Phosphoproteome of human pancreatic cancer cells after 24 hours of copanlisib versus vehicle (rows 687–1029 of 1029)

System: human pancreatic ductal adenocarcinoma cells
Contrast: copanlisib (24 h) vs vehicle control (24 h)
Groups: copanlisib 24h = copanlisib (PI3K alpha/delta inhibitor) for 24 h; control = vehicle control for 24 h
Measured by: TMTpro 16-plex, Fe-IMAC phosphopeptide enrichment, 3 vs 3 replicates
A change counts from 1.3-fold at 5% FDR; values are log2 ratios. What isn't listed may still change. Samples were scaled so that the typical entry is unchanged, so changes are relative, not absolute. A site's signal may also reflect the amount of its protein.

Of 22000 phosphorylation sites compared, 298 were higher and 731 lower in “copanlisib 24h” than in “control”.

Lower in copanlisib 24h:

| gene | residue | protein id | name | log2 fold change |
| --- | --- | --- | --- | --- |
| CENPF | S1674 | P49454 | Centromere protein F | -1.1 |
| MICAL3 | S1337 | Q7RTP6 | [F-actin]-monooxygenase MICAL3 | -1.1 |
| USP1 | S327 | O94782 | Ubiquitin carboxyl-terminal hydrolase 1 | -1.1 |
| RNF169 | S542 | Q8NCN4 | E3 ubiquitin-protein ligase RNF169 | -1.1 |
| ZNF638 | S1490 | Q14966 | Zinc finger protein 638 | -1.1 |
| ASPM | S14 | Q8IZT6 | Abnormal spindle-like microcephaly-associated protein | -1.1 |
| KNOP1 | S111 | Q1ED39 | Lysine-rich nucleolar protein 1 | -1.1 |
| MYBBP1A | S1248 | Q9BQG0 | Myb-binding protein 1A | -1.1 |
| CDCA2 | S710 | Q69YH5 | Cell division cycle-associated protein 2 | -1.1 |
| ZRANB2 | S181 | O95218 | Zinc finger Ran-binding domain-containing protein 2 | -1.1 |
| MCM2 | S26 | P49736 | DNA replication licensing factor MCM2 | -1.1 |
| BAZ1B | S189 | Q9UIG0 | Tyrosine-protein kinase BAZ1B | -1.1 |
| TPR | T1677 | P12270 | Nucleoprotein TPR | -1.1 |
| DBF4 | S381 | Q9UBU7 | Protein DBF4 homolog A | -1.1 |
| MSL3 | S364 | Q8N5Y2 | MSL complex subunit 3 | -1.1 |
| RIF1 | S2172 | Q5UIP0 | Telomere-associated protein RIF1 | -1.1 |
| PDCD11 | S36 | Q14690 | Protein RRP5 homolog | -1.1 |
| CDCA2 | S756 | Q69YH5 | Cell division cycle-associated protein 2 | -1.1 |
| MTOR | S2478 and/or S2481 | P42345 | Serine/threonine-protein kinase mTOR | -1.1 |
| RSL1D1 | T423 | O76021 | Ribosomal L1 domain-containing protein 1 | -1.1 |
| MKI67 | T1355 | P46013 | Proliferation marker protein Ki-67 | -1.1 |
| BLM | S282 | P54132 | Bloom syndrome protein | -1.1 |
| CASP2 | S340 | P42575 | Caspase-2 | -1.1 |
| NSD1 | S1243 | Q96L73 | Histone-lysine N-methyltransferase, H3 lysine-36 specific | -1.1 |
| SLC3A2 | S103 | P08195 | Amino acid transporter heavy chain SLC3A2 | -1.1 |
| NOM1 | S334 | Q5C9Z4 | Nucleolar MIF4G domain-containing protein 1 | -1.1 |
| CENPU | S194 | Q71F23 | Centromere protein U | -1.1 |
| SLF2 | S109 | Q8IX21 | SMC5-SMC6 complex localization factor protein 2 | -1.1 |
| CENPL | S38 | Q8N0S6 | Centromere protein L | -1.1 |
| CAVIN2 | S287 | O95810 | Caveolae-associated protein 2 | -1.1 |
| POLQ | S1587 | O75417 | DNA polymerase theta | -1.1 |
| ASF1B | T179 | Q9NVP2 | Histone chaperone ASF1B | -1.1 |
| CLSPN | S1156 | Q9HAW4 | Claspin | -1.1 |
| ATAD2 | S88 | Q6PL18 | ATPase family AAA domain-containing protein 2 | -1.1 |
| ANLN | S65 | Q9NQW6 | Anillin | -1.1 |
| SSR1 | S247 | P43307 | Translocon-associated protein subunit alpha | -1.1 |
| POLE | S1940 | Q07864 | DNA polymerase epsilon catalytic subunit A | -1.1 |
| LEMD3 | S327 | Q9Y2U8 | Inner nuclear membrane protein Man1 | -1.1 |
| AKAP1 | S445 | Q92667 | A-kinase anchor protein 1, mitochondrial | -1.1 |
| UTP11 | S241 | Q9Y3A2 | Probable U3 small nucleolar RNA-associated protein 11 | -1.1 |
| RANBP2 | S1993 | P49792 | E3 SUMO-protein ligase RanBP2 | -1.1 |
| MTREX | S40 | P42285 | Exosome RNA helicase MTR4 | -1.1 |
| TCOF1 | S156 | Q13428 | Treacle protein | -1.1 |
| HNRNPU | S4 | Q00839 | Heterogeneous nuclear ribonucleoprotein U | -1.1 |
| CENPC | S73 | Q03188 | Centromere protein C | -1.1 |
| BUB1 | S596 | O43683 | Mitotic checkpoint serine/threonine-protein kinase BUB1 | -1.1 |
| PTPRF | S1293 | P10586 | Receptor-type tyrosine-protein phosphatase F | -1.1 |
| MARCKSL1 | S41 | P49006 | MARCKS-related protein | -1.1 |
| SRFBP1 | S203 | Q8NEF9 | Serum response factor-binding protein 1 | -1.1 |
| RBBP5 | S525 | Q15291 | Retinoblastoma-binding protein 5 | -1.1 |
| ANLN | S323 | Q9NQW6 | Anillin | -1.1 |
| PDE3B | S279 | Q13370 | cGMP-inhibited 3',5'-cyclic phosphodiesterase 3B | -1.0 |
| EIF4B | S422 | P23588 | Eukaryotic translation initiation factor 4B | -1.0 |
| CEP170B | S518 | Q9Y4F5 | Centrosomal protein of 170 kDa protein B | -1.0 |
| PARP2 | S34 | Q9UGN5 | Poly [ADP-ribose] polymerase 2 | -1.0 |
| ZKSCAN5 | S335 | Q9Y2L8 | Zinc finger protein with KRAB and SCAN domains 5 | -1.0 |
| MBD3 | S37 | O95983 | Methyl-CpG-binding domain protein 3 | -1.0 |
| BCOR | S1410 | Q6W2J9 | BCL-6 corepressor | -1.0 |
| KMT2A | S165 | Q03164 | Histone-lysine N-methyltransferase 2A | -1.0 |
| KMT2A | S2955 | Q03164 | Histone-lysine N-methyltransferase 2A | -1.0 |
| ANLN | S182 | Q9NQW6 | Anillin | -1.0 |
| TTC7A | T693 | Q9ULT0 | Tetratricopeptide repeat protein 7A | -1.0 |
| MYBBP1A | S1232 | Q9BQG0 | Myb-binding protein 1A | -1.0 |
| CDCA7L | S261 | Q96GN5 | Cell division cycle-associated 7-like protein | -1.0 |
| MYNN | S531 and/or T537 | Q9NPC7 | Myoneurin | -1.0 |
| ALYREF | S8 | Q86V81 | THO complex subunit 4 | -1.0 |
| ATAD2B | S318 | Q9ULI0 | ATPase family AAA domain-containing protein 2B | -1.0 |
| SREBF2 | S117 | Q12772 | Sterol regulatory element-binding protein 2 | -1.0 |
| MDC1 | S1399 | Q14676 | Mediator of DNA damage checkpoint protein 1 | -1.0 |
| KIF4A | S1126 | O95239 | Chromosome-associated kinesin KIF4A | -1.0 |
| RAD18 | S103 | Q9NS91 | E3 ubiquitin-protein ligase RAD18 | -1.0 |
| BARD1 | S330 | Q99728 | BRCA1-associated RING domain protein 1 | -1.0 |
| GNAS | S271 | A0A590UJ46 | GNAS complex locus | -1.0 |
| CHAMP1 | S196 | Q96JM3 | Chromosome alignment-maintaining phosphoprotein 1 | -1.0 |
| MGA | S1457 | Q8IWI9 | MAX gene-associated protein | -1.0 |
| SNAI1 | S92 | O95863 | Zinc finger protein SNAI1 | -1.0 |
| MKI67 | S1861 | P46013 | Proliferation marker protein Ki-67 | -1.0 |
| DKC1 | S21 | O60832 | H/ACA ribonucleoprotein complex subunit DKC1 | -1.0 |
| CTDSPL2 | S51 | Q05D32 | CTD small phosphatase-like protein 2 | -1.0 |
| MKI67 | S1098 | P46013 | Proliferation marker protein Ki-67 | -1.0 |
| ATAD5 | S1222 | Q96QE3 | ATPase family AAA domain-containing protein 5 | -1.0 |
| CEP350 | S1061 | Q5VT06 | Centrosome-associated protein 350 | -1.0 |
| CENPE | S2639 | Q02224 | Centromere-associated protein E | -1.0 |
| SCRIB | S1232 | A0A0G2JNZ2 | Protein scribble homolog | -1.0 |
| HMGCS1 | S495 | Q01581 | Hydroxymethylglutaryl-CoA synthase, cytoplasmic | -1.0 |
| AKAP11 | T981 | Q9UKA4 | A-kinase anchor protein 11 | -1.0 |
| MKI67 | S1546 | P46013 | Proliferation marker protein Ki-67 | -1.0 |
| PBRM1 | S636 | Q86U86 | Protein polybromo-1 | -1.0 |
| TRIP12 | S1067 | A0A6Q8PHK0 | E3 ubiquitin-protein ligase TRIP12 | -1.0 |
| EGFR | Y1110 | P00533 | Epidermal growth factor receptor | -1.0 |
| DNAJC2 | S47 | Q99543 | DnaJ homolog subfamily C member 2 | -1.0 |
| ARHGAP11A | S718 | Q6P4F7 | Rho GTPase-activating protein 11A | -1.0 |
| MRPS15 | S244 | P82914 | Small ribosomal subunit protein uS15m | -1.0 |
| CDC42EP4 | S142 | Q9H3Q1 | Cdc42 effector protein 4 | -1.0 |
| MYC | S77 | P01106 | Myc proto-oncogene protein | -1.0 |
| CWC25 | S170 | Q9NXE8 | Pre-mRNA-splicing factor CWC25 homolog | -1.0 |
| MYBL2 | T424 | P10244 | Myb-related protein B | -1.0 |
| DDX18 | S74 | Q9NVP1 | ATP-dependent RNA helicase DDX18 | -1.0 |
| LEMD3 | S907 | Q9Y2U8 | Inner nuclear membrane protein Man1 | -1.0 |
| LIMA1 | S609 | Q9UHB6 | LIM domain and actin-binding protein 1 | -1.0 |
| GPRIN1 | S116 | Q7Z2K8 | G protein-regulated inducer of neurite outgrowth 1 | -1.0 |
| NDEL1 | S231 | Q9GZM8 | Nuclear distribution protein nudE-like 1 | -1.0 |
| SETD2 | T1872 | Q9BYW2 | Histone-lysine N-methyltransferase SETD2 | -1.0 |
| ATF7IP | S474 | Q6VMQ6 | Activating transcription factor 7-interacting protein 1 | -1.0 |
| PLEKHG3 | S631 | A1L390 | Pleckstrin homology domain-containing family G member 3 | -1.0 |
| ZNF217 | S570 | O75362 | Zinc finger protein 217 | -1.0 |
| KMT2A | S161 | Q03164 | Histone-lysine N-methyltransferase 2A | -1.0 |
| KIF20B | S1573 | Q96Q89 | Kinesin-like protein KIF20B | -1.0 |
| C2CD5 | S295 | Q86YS7 | C2 domain-containing protein 5 | -1.0 |
| ZCCHC7 | S482 | Q8N3Z6 | Zinc finger CCHC domain-containing protein 7 | -1.0 |
| FBXO28 | S344 | Q9NVF7 | F-box only protein 28 | -1.0 |
| CDC20 | T106 | Q12834 | Cell division cycle protein 20 homolog | -1.0 |
| MAP7D3 | S461 | Q8IWC1 | MAP7 domain-containing protein 3 | -1.0 |
| CENPU | S204 | Q71F23 | Centromere protein U | -1.0 |
| ZNF638 | S624 | Q14966 | Zinc finger protein 638 | -1.0 |
| PNN | S450 | Q9H307 | Pinin | -1.0 |
| DNTTIP2 | S434 | Q5QJE6 | Deoxynucleotidyltransferase terminal-interacting protein 2 | -1.0 |
| UHRF1 | S91 | Q96T88 | E3 ubiquitin-protein ligase UHRF1 | -1.0 |
| MBD4 | S428 | O95243 | Methyl-CpG-binding domain protein 4 | -1.0 |
| BRCA2 | S93 | P51587 | Breast cancer type 2 susceptibility protein | -1.0 |
| RPL17 | S5 | P18621 | 60S ribosomal protein L17 | -1.0 |
| FAM83D | S462 | Q9H4H8 | Protein FAM83D | -1.0 |
| MYBL2 | T440 | P10244 | Myb-related protein B | -1.0 |
| NUP153 | S529 | P49790 | Nuclear pore complex protein Nup153 | -1.0 |
| CKAP2 | T579 | Q8WWK9 | Cytoskeleton-associated protein 2 | -1.0 |
| ZNF101 | S152 | Q8IZC7 | Zinc finger protein 101 | -1.0 |
| BUB1 | S655 | O43683 | Mitotic checkpoint serine/threonine-protein kinase BUB1 | -1.0 |
| NIPBL | T599 | Q6KC79 | Nipped-B-like protein | -1.0 |
| TOPBP1 | S864 | Q92547 | DNA topoisomerase 2-binding protein 1 | -1.0 |
| CLSPN | S205 | Q9HAW4 | Claspin | -1.0 |
| TERF1 | T371 | P54274 | Telomeric repeat-binding factor 1 | -1.0 |
| YES1 | S11 | P07947 | Non-specific protein-tyrosine kinase | -1.0 |
| FANCM | S34 | Q8IYD8 | Fanconi anemia group M protein | -1.0 |
| GOLGA2 | S438 | Q08379 | Golgin subfamily A member 2 | -1.0 |
| KIF20B | T560 | Q96Q89 | Kinesin-like protein KIF20B | -1.0 |
| TOP2A | S1474 | P11388 | DNA topoisomerase 2-alpha | -1.0 |
| RAD18 | S471 | Q9NS91 | E3 ubiquitin-protein ligase RAD18 | -1.0 |
| MTDH | S415 | Q86UE4 | Protein LYRIC | -1.0 |
| RIF1 | S2161 | Q5UIP0 | Telomere-associated protein RIF1 | -1.0 |
| TRIP11 | S464 | Q15643 | Thyroid receptor-interacting protein 11 | -1.0 |
| MIS18BP1 | S142 | Q6P0N0 | Mis18-binding protein 1 | -1.0 |
| CTDSPL2 | S134 | Q05D32 | CTD small phosphatase-like protein 2 | -1.0 |
| NOLC1 | S433 | Q14978 | Nucleolar and coiled-body phosphoprotein 1 | -1.0 |
| FANCD2 | S1435 | Q9BXW9 | Fanconi anemia group D2 protein | -1.0 |
| CDCA2 | S291 | Q69YH5 | Cell division cycle-associated protein 2 | -1.0 |
| POLQ | S1786 | O75417 | DNA polymerase theta | -1.0 |
| FANCE | S194 | Q9HB96 | Fanconi anemia group E protein | -1.0 |
| SOX13 | S386 | Q9UN79 | Transcription factor SOX-13 | -1.0 |
| PKMYT1 | S160 | Q99640 | Membrane-associated tyrosine- and threonine-specific cdc2-inhibitory kinase | -1.0 |
| SSH1 | S576 | Q8WYL5 | Protein phosphatase Slingshot homolog 1 | -1.0 |
| MKI67 | T2212 | P46013 | Proliferation marker protein Ki-67 | -1.0 |
| CLSPN | S67 | Q9HAW4 | Claspin | -1.0 |
| BRWD1 | S2063 | Q9NSI6 | Bromodomain and WD repeat-containing protein 1 | -1.0 |
| MAGI3 | S659 | Q5TCQ9 | Membrane-associated guanylate kinase, WW and PDZ domain-containing protein 3 | -1.0 |
| NBN | S738 | O60934 | Nibrin | -1.0 |
| SSX2IP | S293 | Q9Y2D8 | Afadin- and alpha-actinin-binding protein | -0.9 |
| TACC1 | S94 | O75410 | Transforming acidic coiled-coil-containing protein 1 | -0.9 |
| CASP8AP2 | S1161 | Q9UKL3 | CASP8-associated protein 2 | -0.9 |
| CLSPN | S958 | Q9HAW4 | Claspin | -0.9 |
| KDM2A | T550 | Q9Y2K7 | Lysine-specific demethylase 2A | -0.9 |
| BMS1 | T800 | Q14692 | Ribosome biogenesis protein BMS1 homolog | -0.9 |
| ZNF814 | S87 | B7Z6K7 | Zinc finger protein 814 | -0.9 |
| TIMELESS | S1121 | Q9UNS1 | Protein timeless homolog | -0.9 |
| CHAF1A | T722 | Q13111 | Chromatin assembly factor 1 subunit A | -0.9 |
| MTDH | S295 | Q86UE4 | Protein LYRIC | -0.9 |
| TFAP2A | S102 | P05549 | Transcription factor AP-2-alpha | -0.9 |
| ASPM | S605 | Q8IZT6 | Abnormal spindle-like microcephaly-associated protein | -0.9 |
| ANLN | S54 | Q9NQW6 | Anillin | -0.9 |
| FAM83D | S458 | Q9H4H8 | Protein FAM83D | -0.9 |
| ZNF286A | S16 | Q9HBT8 | Zinc finger protein 286A | -0.9 |
| CHAF1A | S141 | Q13111 | Chromatin assembly factor 1 subunit A | -0.9 |
| TCOF1 | S906 | Q13428 | Treacle protein | -0.9 |
| CDCA3 | S87 | Q99618 | Cell division cycle-associated protein 3 | -0.9 |
| TOP2A | T1470 | P11388 | DNA topoisomerase 2-alpha | -0.9 |
| ANKLE2 | S875 | Q86XL3 | Ankyrin repeat and LEM domain-containing protein 2 | -0.9 |
| USP36 | S952 | Q9P275 | Ubiquitin carboxyl-terminal hydrolase 36 | -0.9 |
| BUB1B | S543 | O60566 | Mitotic checkpoint serine/threonine-protein kinase BUB1 beta | -0.9 |
| SMARCA5 | S116 | O60264 | SWI/SNF-related matrix-associated actin-dependent regulator of chromatin subfamily A member 5 | -0.9 |
| ZC3H3 | S465 | Q8IXZ2 | Zinc finger CCCH domain-containing protein 3 | -0.9 |
| NOP58 | S483 | Q9Y2X3 | Nucleolar protein 58 | -0.9 |
| TOP2A | S1106 | P11388 | DNA topoisomerase 2-alpha | -0.9 |
| BRCA1 | S1174 | P38398 | Breast cancer type 1 susceptibility protein | -0.9 |
| GPRIN1 | S75 | Q7Z2K8 | G protein-regulated inducer of neurite outgrowth 1 | -0.9 |
| MTDH | S323 | Q86UE4 | Protein LYRIC | -0.9 |
| DOT1L | S775 | Q8TEK3 | Histone-lysine N-methyltransferase, H3 lysine-79 specific | -0.9 |
| DEK | S51 | P35659 | Protein DEK | -0.9 |
| ALG3 | S11 | Q92685 | Dol-P-Man:Man(5)GlcNAc(2)-PP-Dol alpha-1,3-mannosyltransferase | -0.9 |
| AHCTF1 | S1846 | Q8WYP5 | Protein ELYS | -0.9 |
| FBXO46 | S240 | Q6PJ61 | F-box only protein 46 | -0.9 |
| SVIL | S238 | O95425 | Supervillin | -0.9 |
| PTPN1 | S365 | P18031 | Tyrosine-protein phosphatase non-receptor type 1 | -0.9 |
| ERCC6L | S969 | Q2NKX8 | DNA excision repair protein ERCC-6-like | -0.9 |
| USP1 | S313 | O94782 | Ubiquitin carboxyl-terminal hydrolase 1 | -0.9 |
| CHAF1B | S429 | Q13112 | Chromatin assembly factor 1 subunit B | -0.9 |
| REXO4 | S15 | Q9GZR2 | RNA exonuclease 4 | -0.9 |
| KCTD3 | S711 | Q9Y597 | BTB/POZ domain-containing protein KCTD3 | -0.9 |
| CCNB2 | S92 | O95067 | G2/mitotic-specific cyclin-B2 | -0.9 |
| TP53BP1 | S862 | Q12888 | TP53-binding protein 1 | -0.9 |
| CDCA2 | S210 | Q69YH5 | Cell division cycle-associated protein 2 | -0.9 |
| KIF20B | S1658 | Q96Q89 | Kinesin-like protein KIF20B | -0.9 |
| SLF2 | S444 | Q8IX21 | SMC5-SMC6 complex localization factor protein 2 | -0.9 |
| NEMP1 | S368 | O14524 | Nuclear envelope integral membrane protein 1 | -0.9 |
| THRAP3 | T874 | Q9Y2W1 | Thyroid hormone receptor-associated protein 3 | -0.9 |
| CDC42EP4 | S138 | Q9H3Q1 | Cdc42 effector protein 4 | -0.9 |
| LMNB1 | S395 | P20700 | Lamin-B1 | -0.9 |
| TCOF1 | T249 | Q13428 | Treacle protein | -0.9 |
| PLEKHG3 | S741 | A1L390 | Pleckstrin homology domain-containing family G member 3 | -0.9 |
| PPP1R12B | S687 | O60237 | Protein phosphatase 1 regulatory subunit 12B | -0.9 |
| TICRR | S923 | Q7Z2Z1 | Treslin | -0.9 |
| MARCKS | S27 | P29966 | Myristoylated alanine-rich C-kinase substrate | -0.9 |
| BCLAF1 | T661 | Q9NYF8 | Bcl-2-associated transcription factor 1 | -0.9 |
| MDC1 | T1406 | Q14676 | Mediator of DNA damage checkpoint protein 1 | -0.9 |
| SSH1 | S971 | Q8WYL5 | Protein phosphatase Slingshot homolog 1 | -0.9 |
| TOR1AIP2 | S120 | Q8NFQ8 | Torsin-1A-interacting protein 2 | -0.9 |
| MAP7D1 | T813 | Q3KQU3 | MAP7 domain-containing protein 1 | -0.9 |
| TEX2 | S166 | Q8IWB9 | Testis-expressed protein 2 | -0.9 |
| FAM110A | S252 | Q9BQ89 | Protein FAM110A | -0.9 |
| DTL | S512 | Q9NZJ0 | Denticleless protein homolog | -0.9 |
| GRAMD2B | S242 | Q96HH9 | GRAM domain-containing protein 2B | -0.9 |
| KIF20A | S825 | O95235 | Kinesin-like protein KIF20A | -0.9 |
| BRD8 | S621 | Q9H0E9 | Bromodomain-containing protein 8 | -0.9 |
| RAB13 | S178 | P51153 | Ras-related protein Rab-13 | -0.9 |
| RRBP1 | T274 | Q9P2E9 | Ribosome-binding protein 1 | -0.9 |
| BLM | S328 | P54132 | Bloom syndrome protein | -0.9 |
| CCDC88A | S1387 | Q3V6T2 | Girdin | -0.9 |
| CENPF | S1255 | P49454 | Centromere protein F | -0.9 |
| AFF4 | S686 | Q9UHB7 | AF4/FMR2 family member 4 | -0.9 |
| ARHGAP11A | S875 | Q6P4F7 | Rho GTPase-activating protein 11A | -0.9 |
| UTP14A | S14 | Q9BVJ6 | U3 small nucleolar RNA-associated protein 14 homolog A | -0.8 |
| UHRF1 | S95 | Q96T88 | E3 ubiquitin-protein ligase UHRF1 | -0.8 |
| CASP8AP2 | S168 | Q9UKL3 | CASP8-associated protein 2 | -0.8 |
| ZNF319 | S338 | Q9P2F9 | Zinc finger protein 319 | -0.8 |
| ARHGEF12 | S1288 | Q9NZN5 | Rho guanine nucleotide exchange factor 12 | -0.8 |
| RRP8 | S176 | O43159 | Ribosomal RNA-processing protein 8 | -0.8 |
| TOP2A | S1476 | P11388 | DNA topoisomerase 2-alpha | -0.8 |
| ANLN | S661 | Q9NQW6 | Anillin | -0.8 |
| ZNF585A | S7 | Q6P3V2 | Zinc finger protein 585A | -0.8 |
| C2CD5 | S852 | Q86YS7 | C2 domain-containing protein 5 | -0.8 |
| ALG3 | S13 | Q92685 | Dol-P-Man:Man(5)GlcNAc(2)-PP-Dol alpha-1,3-mannosyltransferase | -0.8 |
| FANCD2 | T1426 | Q9BXW9 | Fanconi anemia group D2 protein | -0.8 |
| MDC1 | S1820 | Q14676 | Mediator of DNA damage checkpoint protein 1 | -0.8 |
| ACIN1 | S714 | Q9UKV3 | Apoptotic chromatin condensation inducer in the nucleus | -0.8 |
| CDCA3 | T37 | Q99618 | Cell division cycle-associated protein 3 | -0.8 |
| THAP4 | S128 | Q8WY91 | Peroxynitrite isomerase THAP4 | -0.8 |
| FTSJ3 | S688 | Q8IY81 | pre-rRNA 2'-O-ribose RNA methyltransferase FTSJ3 | -0.8 |
| MKI67 | S3082 | P46013 | Proliferation marker protein Ki-67 | -0.8 |
| XAB2 | S851 | Q9HCS7 | Pre-mRNA-splicing factor SYF1 | -0.8 |
| CCDC102A | S28 | Q96A19 | Coiled-coil domain-containing protein 102A | -0.8 |
| ZMPSTE24 | S298 | O75844 | CAAX prenyl protease 1 homolog | -0.8 |
| DDRGK1 | S30 | Q96HY6 | DDRGK domain-containing protein 1 | -0.8 |
| TIMELESS | S1173 | Q9UNS1 | Protein timeless homolog | -0.8 |
| EFR3A | S222 | Q14156 | Protein EFR3 homolog A | -0.8 |
| ZC3H8 | S59 | Q8N5P1 | Zinc finger CCCH domain-containing protein 8 | -0.8 |
| ANLN | S72 | Q9NQW6 | Anillin | -0.8 |
| MCM3AP | S538 | O60318 | Germinal-center associated nuclear protein | -0.8 |
| CDCA3 | S68 | Q99618 | Cell division cycle-associated protein 3 | -0.8 |
| PTPRF | S1294 | P10586 | Receptor-type tyrosine-protein phosphatase F | -0.8 |
| RGS3 | S806 | P49796 | Regulator of G-protein signaling 3 | -0.8 |
| RANGAP1 | S428 | P46060 | Ran GTPase-activating protein 1 | -0.8 |
| MASTL | S453 | Q96GX5 | Serine/threonine-protein kinase greatwall | -0.8 |
| L3MBTL3 | S670 | Q96JM7 | Lethal(3)malignant brain tumor-like protein 3 | -0.8 |
| ZNF708 | S544 | P17019 | Zinc finger protein 708 | -0.8 |
| TIPIN | T244 | Q9BVW5 | TIMELESS-interacting protein | -0.8 |
| MPRIP | S269 | Q6WCQ1 | Myosin phosphatase Rho-interacting protein | -0.8 |
| CENPT | S345 | Q96BT3 | Centromere protein T | -0.8 |
| TPR | S1185 | P12270 | Nucleoprotein TPR | -0.8 |
| NCAPH | S87 | Q15003 | Condensin complex subunit 2 | -0.8 |
| LBR | S97 | Q14739 | Delta(14)-sterol reductase LBR | -0.8 |
| LIG1 | S47 | P18858 | DNA ligase 1 | -0.8 |
| PLEC | S1435 | Q15149 | Plectin | -0.8 |
| ELOVL5 | S285 | Q9NYP7 | Very long chain fatty acid elongase 5 | -0.8 |
| SLC7A11 | S26 | Q9UPY5 | Cystine/glutamate transporter | -0.8 |
| OSBPL3 | S265 | Q9H4L5 | Oxysterol-binding protein-related protein 3 | -0.8 |
| SRPK2 | S496 | P78362 | SRSF protein kinase 2 | -0.8 |
| SYNJ1 | S830 | O43426 | Synaptojanin-1 | -0.8 |
| KPNA2 | S62 | P52292 | Importin subunit alpha-1 | -0.8 |
| C2CD2 | S441 | Q9Y426 | C2 domain-containing protein 2 | -0.8 |
| KMT2A | S2156 | Q03164 | Histone-lysine N-methyltransferase 2A | -0.8 |
| MIS18BP1 | T702 | Q6P0N0 | Mis18-binding protein 1 | -0.8 |
| PEAK1 | S854 | Q9H792 | Inactive tyrosine-protein kinase PEAK1 | -0.8 |
| MDC1 | S598 | Q14676 | Mediator of DNA damage checkpoint protein 1 | -0.8 |
| INCENP | S197 | Q9NQS7 | Inner centromere protein | -0.8 |
| PHF3 | S1084 | Q92576 | PHD finger protein 3 | -0.8 |
| PPFIA1 | S708 | Q13136 | Liprin-alpha-1 | -0.8 |
| NCAPD2 | S585 | Q15021 | Condensin complex subunit 1 | -0.8 |
| ZNF217 | S795 | O75362 | Zinc finger protein 217 | -0.8 |
| ZCCHC2 | S649 and/or S652 | Q9C0B9 | Zinc finger CCHC domain-containing protein 2 | -0.8 |
| LIMA1 | S132 | Q9UHB6 | LIM domain and actin-binding protein 1 | -0.8 |
| SYVN1 | S613 | Q86TM6 | E3 ubiquitin-protein ligase synoviolin | -0.8 |
| CDC45 | S151 | O75419 | Cell division control protein 45 homolog | -0.8 |
| NOP58 | T482 | Q9Y2X3 | Nucleolar protein 58 | -0.8 |
| CENPC | S528 | Q03188 | Centromere protein C | -0.8 |
| RGPD5 | S781 | Q99666 | RANBP2-like and GRIP domain-containing protein 5/6 | -0.8 |
| DDX41 | S619 | Q9UJV9 | Probable ATP-dependent RNA helicase DDX41 | -0.8 |
| EPB41 | S684 | P11171 | Protein 4.1 | -0.8 |
| CEP57 | S53 | Q86XR8 | Centrosomal protein of 57 kDa | -0.8 |
| LIMA1 | S374 | Q9UHB6 | LIM domain and actin-binding protein 1 | -0.8 |
| ADNP2 | T866 | Q6IQ32 | Activity-dependent neuroprotector homeobox protein 2 | -0.8 |
| KIF4A | S394 | O95239 | Chromosome-associated kinesin KIF4A | -0.8 |
| KIDINS220 | S1555 | Q9ULH0 | Kinase D-interacting substrate of 220 kDa | -0.8 |
| E2F8 | S71 | A0AVK6 | Transcription factor E2F8 | -0.8 |
| NUFIP2 | T571 | Q7Z417 | FMR1-interacting protein NUFIP2 | -0.7 |
| MYBBP1A | T1227 | Q9BQG0 | Myb-binding protein 1A | -0.7 |
| ANLN | S642 | Q9NQW6 | Anillin | -0.7 |
| CDC20 | S41 | Q12834 | Cell division cycle protein 20 homolog | -0.7 |
| FGD6 | S1293 | Q6ZV73 | FYVE, RhoGEF and PH domain-containing protein 6 | -0.7 |
| CENPL | S39 | Q8N0S6 | Centromere protein L | -0.7 |
| RAB11FIP1 | S545 | Q6WKZ4 | Rab11 family-interacting protein 1 | -0.7 |
| LIMA1 | S365 | Q9UHB6 | LIM domain and actin-binding protein 1 | -0.7 |
| BCORL1 | S599 | Q5H9F3 | BCL-6 corepressor-like protein 1 | -0.7 |
| RACGAP1 | T580 | Q9H0H5 | Rac GTPase-activating protein 1 | -0.7 |
| OTUD3 | S326 | Q5T2D3 | OTU domain-containing protein 3 | -0.7 |
| DNMT3B | S136 | Q9UBC3 | DNA (cytosine-5)-methyltransferase 3B | -0.7 |
| SVIL | S920 | O95425 | Supervillin | -0.7 |
| PTDSS1 | S439 | P48651 | Phosphatidylserine synthase 1 | -0.7 |
| PI4KA | S265 | P42356 | Phosphatidylinositol 4-kinase alpha | -0.7 |
| MKI67 | S2223 | P46013 | Proliferation marker protein Ki-67 | -0.7 |
| NOP2 | S812 | P46087 | 28S rRNA (cytosine(4447)-C(5))-methyltransferase | -0.7 |
| MORC2 | S730 | Q9Y6X9 | ATPase MORC2 | -0.7 |
| ITPRID2 | S803 | P28290 | Protein ITPRID2 | -0.7 |
| NUP42 | S106 | O15504 | Nucleoporin NUP42 | -0.7 |
| AHNAK2 | T228 | Q8IVF2 | Protein AHNAK2 | -0.7 |
| PPM1D | T529 | O15297 | Protein phosphatase 1D | -0.7 |
| KIF22 | S412 | Q14807 | Kinesin-like protein KIF22 | -0.7 |
| CUX1 | S745 | P39880-3 | Homeobox protein cut-like 1 | -0.7 |
| PIK3C2A | S108 | O00443 | Phosphatidylinositol 4-phosphate 3-kinase C2 domain-containing subunit alpha | -0.7 |
| RAPH1 | S1012 | Q70E73 | Ras-associated and pleckstrin homology domains-containing protein 1 | -0.7 |
| ARHGAP11A | S285 | Q6P4F7 | Rho GTPase-activating protein 11A | -0.7 |
| BRCA1 | S395 and/or S398 | P38398 | Breast cancer type 1 susceptibility protein | -0.7 |
| EMSY | S238 | Q7Z589 | BRCA2-interacting transcriptional repressor EMSY | -0.7 |
| CDC45 | S144 and/or S148 | O75419 | Cell division control protein 45 homolog | -0.7 |
| CIT | S1343 | O14578 | Citron Rho-interacting kinase | -0.7 |
| KRI1 | T597 | Q8N9T8 | Protein KRI1 homolog | -0.7 |
| SUCO | S1103 | Q9UBS9 | SUN domain-containing ossification factor | -0.7 |
| NHERF2 | S280 | Q15599 | Na(+)/H(+) exchange regulatory cofactor NHE-RF2 | -0.7 |
| MKI67 | S2344 | P46013 | Proliferation marker protein Ki-67 | -0.7 |
| NSD1 | S948 | Q96L73 | Histone-lysine N-methyltransferase, H3 lysine-36 specific | -0.7 |
| PLEC | S125 | Q15149 | Plectin | -0.7 |
| SMARCA4 | S1417 | P51532 | Transcription activator BRG1 | -0.7 |
| CHD7 | S768 | Q9P2D1 | Chromodomain-helicase-DNA-binding protein 7 | -0.6 |
| TPX2 | S174 | Q9ULW0 | Targeting protein for Xklp2 | -0.6 |
| LIMA1 | S692 | Q9UHB6 | LIM domain and actin-binding protein 1 | -0.6 |
| LARP1 | S766 | Q6PKG0 | La-related protein 1 | -0.6 |